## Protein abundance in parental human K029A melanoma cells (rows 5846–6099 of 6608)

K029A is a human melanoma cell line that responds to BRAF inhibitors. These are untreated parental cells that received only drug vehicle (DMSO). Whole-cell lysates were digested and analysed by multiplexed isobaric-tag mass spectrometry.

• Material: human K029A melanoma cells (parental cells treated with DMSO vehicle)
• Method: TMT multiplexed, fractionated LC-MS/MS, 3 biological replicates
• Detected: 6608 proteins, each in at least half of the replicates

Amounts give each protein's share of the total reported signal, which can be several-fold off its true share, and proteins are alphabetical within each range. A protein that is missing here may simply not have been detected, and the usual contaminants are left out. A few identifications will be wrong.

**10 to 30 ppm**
Gene name	Protein id	Protein
A0A3B3ISV5	A0A3B3ISV5	Leucine-rich repeat-containing protein 57
ACTR1B	P42025	Beta-centractin
ADAM15	Q13444	Disintegrin and metalloproteinase domain-containing protein 15
AGPAT3	Q9NRZ7	1-acyl-sn-glycerol-3-phosphate acyltransferase gamma
AKAP10	O43572	A-kinase anchor protein 10, mitochondrial
ALG2	Q9H553	Alpha-1,3/1,6-mannosyltransferase ALG2
AMMECR1	Q9Y4X0	Nuclear protein AMMECR1
AMMECR1L	Q6DCA0	AMMECR1-like protein
AP4E1	Q9UPM8	AP-4 complex subunit epsilon-1
AP5M1	E7EQ45	AP-5 complex subunit mu-1
ARSB	P15848	Arylsulfatase B
ASPM	Q8IZT6	Abnormal spindle-like microcephaly-associated protein
ATF7	P17544	Cyclic AMP-dependent transcription factor ATF-7
ATP5MK	Q96IX5	ATP synthase F(0) complex subunit k, mitochondrial
ATP6AP1	Q15904	V-type proton ATPase subunit S1
ATP9A	O75110	Probable phospholipid-transporting ATPase IIA
B3GALT6	Q96L58	Beta-1,3-galactosyltransferase 6
BACE1	P56817	Beta-secretase 1
C19orf70	A0A140TA86	MICOS complex subunit MIC13
C6orf120	Q7Z4R8	UPF0669 protein C6orf120
CAMKK2	Q96RR4	Calcium/calmodulin-dependent protein kinase kinase 2
CAVIN3	Q969G5	Caveolae-associated protein 3
CBX6	O95503	Chromobox protein homolog 6
CD74	P04233	HLA class II histocompatibility antigen gamma chain
CDC42EP2	O14613	Cdc42 effector protein 2
CDKN2C	P42773	Cyclin-dependent kinase 4 inhibitor C
CENATAC	Q86UT8	Centrosomal AT-AC splicing factor
CEP128	Q6ZU80	Centrosomal protein of 128 kDa
CFAP97	Q9P2B7	Cilia- and flagella-associated protein 97
CHPF2	Q9P2E5	Chondroitin sulfate glucuronyltransferase
CHST12	Q9NRB3	Carbohydrate sulfotransferase 12
CIC	I3L2J0	Protein capicua homolog
CISD3	P0C7P0	CDGSH iron-sulfur domain-containing protein 3, mitochondrial
CMIP	Q8IY22	C-Maf-inducing protein
CNTNAP1	P78357	Contactin-associated protein 1
CNTNAP3	Q9BZ76	Contactin-associated protein-like 3
COQ7	Q99807	NADPH-dependent 3-demethoxyubiquinone 3-hydroxylase, mitochondrial
COX5A	H3BNX8	Cytochrome c oxidase subunit 5A, mitochondrial
CRELD2	Q6UXH1	Protein disulfide isomerase CRELD2
CXADR	P78310	Coxsackievirus and adenovirus receptor
CYBC1	J3KSJ5	Cytochrome b-245 chaperone 1
DAD1	P61803	Dolichyl-diphosphooligosaccharide--protein glycosyltransferase subunit DAD1
DAZAP1	Q96EP5	DAZ-associated protein 1
DCAF7	P61962	DDB1- and CUL4-associated factor 7
DDHD1	Q8NEL9	Phospholipase DDHD1
DDT	J3KQ18	D-dopachrome decarboxylase
DDX19A	Q9NUU7	ATP-dependent RNA helicase DDX19A
DNAH10	A0A1C7CYW8	Dynein heavy chain 10, axonemal
DNAJC15	Q9Y5T4	DnaJ homolog subfamily C member 15
DNASE1L1	P49184	Deoxyribonuclease-1-like 1
DPAGT1	Q9H3H5	UDP-N-acetylglucosamine--dolichyl-phosphate N-acetylglucosaminephosphotransferase
DTWD1	Q8N5C7	tRNA-uridine aminocarboxypropyltransferase 1
DYNC2I2	Q96EX3	Cytoplasmic dynein 2 intermediate chain 2
DYSF	O75923	Dysferlin
EEF1AKMT1	Q8WVE0	EEF1A lysine methyltransferase 1
EHD2	Q9NZN4	EH domain-containing protein 2
ELP6	Q0PNE2	Elongator complex protein 6
EPHB4	P54760	Ephrin type-B receptor 4
ERCC1	P07992	DNA excision repair protein ERCC-1
EXT2	Q93063	Exostosin-2
FAM120C	Q9NX05	Constitutive coactivator of PPAR-gamma-like protein 2
FBXL19	Q6PCT2	F-box/LRR-repeat protein 19
FBXO38	Q6PIJ6	F-box only protein 38
FBXO45	P0C2W1	F-box/SPRY domain-containing protein 1
FBXW11	Q9UKB1	F-box/WD repeat-containing protein 11
FBXW9	Q5XUX1	F-box/WD repeat-containing protein 9
FOSL2	P15408	Fos-related antigen 2
FOXJ2	Q9P0K8	Forkhead box protein J2
FRA10AC1	Q70Z53	Protein FRA10AC1
FRMD5	Q7Z6J6	FERM domain-containing protein 5
GABPB1	Q06547	GA-binding protein subunit beta-1
GDA	Q9Y2T3	Guanine deaminase
GEN1	Q17RS7	Flap endonuclease GEN homolog 1
GFUS	Q13630	GDP-L-fucose synthase
GGT7	Q9UJ14	Glutathione hydrolase 7
GINM1	Q9NU53	Glycoprotein integral membrane protein 1
GPATCH2	Q9NW75	G patch domain-containing protein 2
GPBP1	D4PHA4	GC-rich promoter binding protein 1, isoform CRA_c
GPC1	P35052	Glypican-1
GPR143	P51810	G-protein coupled receptor 143
GPSM1	A0A0A0MRC4	G-protein-signaling modulator 1
GRK5	P34947	G protein-coupled receptor kinase 5
H0Y626	H0Y626	RING-type E3 ubiquitin transferase
H7BYZ3	H7BYZ3	EF-hand domain-containing protein
HMGCR	P04035	3-hydroxy-3-methylglutaryl-coenzyme A reductase
HMGN4	O00479	High mobility group nucleosome-binding domain-containing protein 4
HSPA13	P48723	Heat shock 70 kDa protein 13
IFRD1	O00458	Interferon-related developmental regulator 1
IGFBP7	Q16270	Insulin-like growth factor-binding protein 7
IL13RA2	Q14627	Interleukin-13 receptor subunit alpha-2
INPP5A	Q14642	Inositol polyphosphate-5-phosphatase A
IRAK1	P51617	Interleukin-1 receptor-associated kinase 1
ITGB3	P05106	Integrin beta-3
ITPRIPL2	Q3MIP1	Inositol 1,4,5-trisphosphate receptor-interacting protein-like 2
JADE1	Q6IE81	Protein Jade-1
JUNB	P17275	Transcription factor JunB
KLHL26	Q53HC5	Kelch-like protein 26
KYNU	Q16719	Kynureninase
LAMTOR4	C9JXA7	Ragulator complex protein LAMTOR4
LATS1	O95835	Serine/threonine-protein kinase LATS1
LCMT2	O60294	tRNA wybutosine-synthesizing protein 4
LDB1	Q86U70	LIM domain-binding protein 1
LIN9	H0Y322	Protein lin-9 homolog
LRP10	Q7Z4F1	Low-density lipoprotein receptor-related protein 10
LRRC41	Q15345	Leucine-rich repeat-containing protein 41
LSM8	O95777	U6 snRNA-associated Sm-like protein LSm8
LTBP3	Q9NS15	Latent-transforming growth factor beta-binding protein 3
MAFF	Q9ULX9	Transcription factor MafF
MAGEA4	P43358	Melanoma-associated antigen 4
MAGEA6	P43360	Melanoma-associated antigen 6
MAN2A2	P49641	Alpha-mannosidase 2x
MARCHF7	Q9H992	E3 ubiquitin-protein ligase MARCHF7
MCAT	Q8IVS2	Malonyl-CoA-acyl carrier protein transacylase, mitochondrial
MCM8	Q9UJA3	DNA helicase MCM8
MCRIP2	Q9BUT9	MAPK regulated corepressor interacting protein 2
MED22	Q15528	Mediator of RNA polymerase II transcription subunit 22
MED28	H0YAA8	Mediator of RNA polymerase II transcription subunit 28
MED7	O43513	Mediator of RNA polymerase II transcription subunit 7
MGRN1	O60291	E3 ubiquitin-protein ligase MGRN1
MIB2	Q96AX9	E3 ubiquitin-protein ligase MIB2
MLF2	Q15773	Myeloid leukemia factor 2
MRPS16	Q9Y3D3	Small ribosomal subunit protein bS16m
MTERF4	Q7Z6M4	Transcription termination factor 4, mitochondrial
MTF2	Q9Y483	Metal-response element-binding transcription factor 2
NABP2	Q9BQ15	SOSS complex subunit B1
NDFIP1	Q9BT67	NEDD4 family-interacting protein 1
NDUFAF3	Q9BU61	NADH dehydrogenase [ubiquinone] 1 alpha subcomplex assembly factor 3
NDUFS4	O43181	NADH dehydrogenase [ubiquinone] iron-sulfur protein 4, mitochondrial
NEURL4	Q96JN8	Neuralized-like protein 4
NHERF2	Q15599	Na(+)/H(+) exchange regulatory cofactor NHE-RF2
NIBAN1	Q9BZQ8	Protein Niban 1
NME7	Q9Y5B8	Nucleoside diphosphate kinase homolog 7
NR2F1	P10589	COUP transcription factor 1
NT5E	P21589	5'-nucleotidase
PABIR1	Q96E09	PPP2R1A-PPP2R2A-interacting phosphatase regulator 1
PALLD	Q8WX93	Palladin
PARS2	Q7L3T8	Probable proline--tRNA ligase, mitochondrial
PAX3	P23760	Paired box protein Pax-3
PCBD2	Q9H0N5	Pterin-4-alpha-carbinolamine dehydratase 2
PDCD10	Q9BUL8	Programmed cell death protein 10
PEX26	Q7Z412	Peroxisome assembly protein 26
PGGT1B	P53609	Geranylgeranyl transferase type-1 subunit beta
PIEZO1	Q92508	Piezo-type mechanosensitive ion channel component 1
PIP4P2	Q8N4L2	Type 2 phosphatidylinositol 4,5-bisphosphate 4-phosphatase
PLAUR	Q03405	Urokinase plasminogen activator surface receptor
PLCD3	Q8N3E9	1-phosphatidylinositol 4,5-bisphosphate phosphodiesterase delta-3
PLEKHF2	Q9H8W4	Pleckstrin homology domain-containing family F member 2
PLIN4	Q96Q06	Perilipin-4
PLK2	Q9NYY3	Serine/threonine-protein kinase PLK2
PLPP2	O43688	Phospholipid phosphatase 2
PLSCR3	Q9NRY6	Phospholipid scramblase 3
PNKD	Q8N490	Probable thioesterase PNKD
PTPRA	P18433	Receptor-type tyrosine-protein phosphatase alpha
PTTG1IP	P53801	Pituitary tumor-transforming gene 1 protein-interacting protein
PURB	Q96QR8	Transcriptional regulator protein Pur-beta
PXMP2	Q9NR77	Peroxisomal membrane protein 2
PYCR3	A0A0A0MQS1	Pyrroline-5-carboxylate reductase
R3HDM1	Q15032	R3H domain-containing protein 1
RAB24	Q969Q5	Ras-related protein Rab-24
RAB3IP	Q96QF0	Rab-3A-interacting protein
RAD1	O60671	Cell cycle checkpoint protein RAD1
RBFA	Q8N0V3	Putative ribosome-binding factor A, mitochondrial
RBM3	P98179	RNA-binding protein 3
RBPMS	Q93062	RNA-binding protein with multiple splicing
RCHY1	Q96PM5	RING finger and CHY zinc finger domain-containing protein 1
REST	Q13127	RE1-silencing transcription factor
RFX7	Q2KHR2	DNA-binding protein RFX7
RGL2	O15211	Ral guanine nucleotide dissociation stimulator-like 2
RIC8B	B7WPL0	Synembryn-B
RIN1	Q13671	Ras and Rab interactor 1
RIN3	Q8TB24	Ras and Rab interactor 3
RIOK3	O14730	Serine/threonine-protein kinase RIO3
RLF	Q13129	Zinc finger protein Rlf
RNF126	Q9BV68	E3 ubiquitin-protein ligase RNF126
RNF169	Q8NCN4	E3 ubiquitin-protein ligase RNF169
RNF5	Q99942	E3 ubiquitin-protein ligase RNF5
RP2	O75695	Protein XRP2
RSL24D1	Q9UHA3	Probable ribosome biogenesis protein RLP24
RUBCN	Q92622	Run domain Beclin-1-interacting and cysteine-rich domain-containing protein
S100A4	P26447	Protein S100-A4
S100A6	P06703	Protein S100-A6
SAMD1	Q6SPF0	Sterile alpha motif domain-containing protein 1
SAPCD2	Q86UD0	Suppressor APC domain-containing protein 2
SAV1	Q9H4B6	Protein salvador homolog 1
SEC14L2	O76054	SEC14-like protein 2
SEMA3C	Q99985	Semaphorin-3C
SEPHS2	Q99611	Selenide, water dikinase 2
SERINC1	Q9NRX5	Serine incorporator 1
SERPINB1	P30740	Leukocyte elastase inhibitor
SESTD1	Q86VW0	SEC14 domain and spectrin repeat-containing protein 1
SKA2	Q8WVK7	Spindle and kinetochore-associated protein 2
SLC16A7	O60669	Monocarboxylate transporter 2
SLC25A25	Q6KCM7	Mitochondrial adenyl nucleotide antiporter SLC25A25
SLC25A26	Q70HW3	Mitochondrial S-adenosylmethionine carrier protein
SMAD3	P84022	Mothers against decapentaplegic homolog 3
SMAD5	Q99717	Mothers against decapentaplegic homolog 5
SMC1B	Q8NDV3	Structural maintenance of chromosomes protein 1B
SMIM20	Q8N5G0	Small integral membrane protein 20
SMN1	E7EQZ4	Survival motor neuron protein
SPANXB1	Q9NS25	Sperm protein associated with the nucleus on the X chromosome B1
SPPL2B	Q8TCT7	Signal peptide peptidase-like 2B
SPRY2	O43597	Protein sprouty homolog 2
SPTY2D1	Q68D10	Protein SPT2 homolog
SREK1IP1	Q8N9Q2	Protein SREK1IP1
SRRM1	A9Z1X7	Serine/arginine repetitive matrix protein 1
SULT1A3	P0DMM9	Sulfotransferase 1A3
SUMF1	Q8NBK3	Formylglycine-generating enzyme
SYNGR2	O43760	Synaptogyrin-2
SZT2	Q5T011	KICSTOR complex protein SZT2
TACO1	Q9BSH4	Translational activator of cytochrome c oxidase 1
TADA1	Q96BN2	Transcriptional adapter 1
TBC1D17	Q9HA65	TBC1 domain family member 17
TBCB	Q99426	Tubulin-folding cofactor B
TCEANC2	X6R7X0	Transcription elongation factor A N-terminal and central domain-containing protein 2
TEAD1	P28347	Transcriptional enhancer factor TEF-1
TFAP4	Q01664	Transcription factor AP-4
TIPIN	Q9BVW5	TIMELESS-interacting protein
TKFC	Q3LXA3	Triokinase/FMN cyclase
TMEM109	Q9BVC6	Voltage-gated monoatomic cation channel TMEM109
TMEM186	Q96B77	Transmembrane protein 186
TMEM41B	Q5BJD5	Transmembrane protein 41B
TMLHE	Q9NVH6	Trimethyllysine dioxygenase, mitochondrial
TNFAIP2	Q03169	Tumor necrosis factor alpha-induced protein 2
TOM1L2	Q6ZVM7	TOM1-like protein 2
TOR1A	O14656	Torsin-1A
TRA2A	Q13595	Transformer-2 protein homolog alpha
TRIM63	Q969Q1	E3 ubiquitin-protein ligase TRIM63
TRIM65	Q6PJ69	E3 ubiquitin-protein ligase TRIM65
TRPS1	Q9UHF7	Zinc finger transcription factor Trps1
TSEN15	A0A2R8Y6A4	tRNA-splicing endonuclease subunit Sen15
TSTD2	Q5T7W7	Thiosulfate sulfurtransferase/rhodanese-like domain-containing protein 2
TTC14	Q96N46	Tetratricopeptide repeat protein 14
TUB	P50607	Tubby protein homolog
TWSG1	Q9GZX9	Twisted gastrulation protein homolog 1
UBASH3B	Q8TF42	Ubiquitin-associated and SH3 domain-containing protein B
UBE2J2	Q8N2K1	Ubiquitin-conjugating enzyme E2 J2
UBE3B	Q7Z3V4	Ubiquitin-protein ligase E3B
UBN2	Q6ZU65	Ubinuclein-2
UPRT	Q96BW1	Uracil phosphoribosyltransferase homolog
UQCC6	Q69YU5	Ubiquinol-cytochrome c reductase complex assembly factor 6
USP13	Q92995	Ubiquitin carboxyl-terminal hydrolase 13
UVSSA	Q2YD98	UV-stimulated scaffold protein A
VMA21	Q3ZAQ7	Vacuolar ATPase assembly integral membrane protein VMA21
VPS37B	Q9H9H4	Vacuolar protein sorting-associated protein 37B
WDR24	Q96S15	GATOR2 complex protein WDR24
WDR47	O94967	WD repeat-containing protein 47
WRN	Q14191	Bifunctional 3'-5' exonuclease/ATP-dependent helicase WRN
XAGE1A	Q9HD64	X antigen family member 1
XPR1	Q9UBH6	Solute carrier family 53 member 1
ZBTB21	Q9ULJ3	Zinc finger and BTB domain-containing protein 21
ZEB1	P37275	Zinc finger E-box-binding homeobox 1
ZFHX4	Q86UP3	Zinc finger homeobox protein 4
ZNF384	Q8TF68	Zinc finger protein 384
ZNF574	A0A0C4DFM2	HCG1643764, isoform CRA_b